**Polar metabolites in cecal contents of high-fat-fed 129S1 mice**

Male 129S1 mice, which resist diet-induced obesity, were fed a 60% fat diet for 12 weeks. Cecal contents were then homogenized in water and profiled by HILIC LC-MS in positive mode. Cecal contents hold the products of bacterial fermentation alongside diet residues and host secretions.

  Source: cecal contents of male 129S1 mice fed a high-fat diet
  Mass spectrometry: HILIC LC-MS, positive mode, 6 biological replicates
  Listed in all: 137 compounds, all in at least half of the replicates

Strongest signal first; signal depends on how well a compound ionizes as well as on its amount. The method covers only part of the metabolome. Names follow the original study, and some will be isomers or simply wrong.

  Phenylalanine
  Leucine
  Valine
  Isoleucine
  Tyrosine
  Tryptophan
  Histidine
  Phosphocholine
  Dimethylarginine
  3-Dehydroxycarnitine
  Choline
  Taurine
  Proline
  DMGV
  SDMA
  GABA
  Imidazolepropionic acid
  Creatine
  Lysine
  N-Acetylgalactosamine
  Pantothenic acid
  Betaine
  Arginine
  Glutamic acid
  PE P-38:4 or PE O-38:5
  Methionine
  PE P-36:4 or PE O-36:5
  N1-Acetylspermidine
  Methylimidazoleacetic acid
  Citrulline
  PE 38:4
  PE P-38:5 or PE O-38:6
  Carnitine
  Aminoisobutyric acid
  LPC 16:0
  Sphinganine
  PE 36:2
  Glutamine
  LPC 18:0
  CAR 2:0
  Creatinine
  PE P-34:1 or PE O-34:2
  Glycerophosphocholine
  PE P-38:6 or PE O-38:7
  Cer 18:1;O2/16:0
  Thiamine
  PC O-36:5 or PC P-36:4
  Cytosine
  PE P-36:2 or PE O-36:3
  CAR 18:0
  PC 34:3
  PE P-40:6 or PE O-40:7
  LPC 18:1
  LPE 18:0
  PE 40:6
  LPC 18:2
  Alanine
  PE 36:4
  N-Acetylputrescine
  CAR 16:0
  Threonine
  N-Acetylarginine
  PC P-38:5 or PC O-38:6
  PE 34:2
  N6,N6,N6-Trimethyllysine
  PE P-34:2 or PE O-34:3
  CAR 4:0
  N6-Acetyllysine
  CAR 18:1
  LPC 18:3
  PC P-34:2 or PC O-34:3
  PE 38:6
  Asparagine
  CAR 5:0
  CAR 16:0;O
  CAR 3:0
  Ala-Ala
  LPE 18:1
  CAR 18:1;O
  Pipecolic acid
  N6,N6-Dimethyllysine
  N-Methylproline
  Proline betaine
  Deoxycytidine
  PC 30:0
  N-Acetylleucine
  Trigonelline
  7-Methylguanine
  LPC 20:3
  Serine
  LPE 18:2
  Nicotinamide
  Linoleoyl ethanolamide
  LPE 16:0
  CAR 4:0;O
  LPC O-18:1
  Acetylcholine
  CAR 14:0
  Kynurenic acid
  PC P-38:6 or PC O-38:7
  LPC 16:1
  N-Monomethylarginine
  Methionine sulfoxide
  1-Methylguanosine
  PC 32:2
  Adenosine
  LPE 20:0
  N-Lauroylglycine
  PE 34:0
  Imidazoleacetic acid
  CAR 18:2
  1-Methylhistamine
  LPC 24:0
  5-Methylcytidine
  CAR DC3:0
  N6-Methyllysine
  Myristoleic acid
  Glycine
  LPC O-16:1
  Acisoga
  4-Acetamidobutanoic acid
  CAR DC3:0(2Me)
  Cyclohexylamine
  Anthranilic acid
  Putrescine
  Histamine
  Dimethylglycine
  Ureidopropionic acid
  Ornithine
  LPC 20:1
  Ectoine
  Prolylglycine
  1-Methylnicotinamide
  Hydroxyproline
  Anserine
  Trimethylamine N-oxide
  Hypotaurine

Aromatic and branched-chain amino acids dominate the signal, which is typical of protein breakdown by gut bacteria. Intensities depend on ionization efficiency, so ranks between unrelated compounds are only a rough guide.